Uncharacterized protein (LOC100794696) in Glycine max

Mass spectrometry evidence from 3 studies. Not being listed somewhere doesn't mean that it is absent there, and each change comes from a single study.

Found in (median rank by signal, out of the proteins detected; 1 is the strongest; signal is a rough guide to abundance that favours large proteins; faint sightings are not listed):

- radicle  rank 630 of 3100 (1 study)
- leaf  rank 650 of 1900 (1 study)
- alternative protein food  rank 980 of 4300 (1 study)